== Staphylococcus aureus aroE – Shikimate dehydrogenase (NADP(+)) ==

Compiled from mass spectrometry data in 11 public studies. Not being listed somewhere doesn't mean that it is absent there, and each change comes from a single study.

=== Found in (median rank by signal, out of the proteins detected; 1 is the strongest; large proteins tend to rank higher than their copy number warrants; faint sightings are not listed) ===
cultured cells; no. 900 of 1600 (10 studies, middle half 730 to 1000)

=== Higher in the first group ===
vancomycin (8 µg/mL, 30 min) vs untreated, in cultures of vancomycin-intermediate Staphylococcus aureus strain JKD6008 grown in Mueller-Hinton medium: 2.6× (n=3)
3.13 µM I16 vs DMSO, stationary phase, in Staphylococcus aureus NCTC 8325 cultures in stationary growth phase: 1.6× (n=3)
6 µM L15 (5 h) vs DMSO, in Staphylococcus aureus USA300 Lac (JE2) cells: 1.9× (n=4)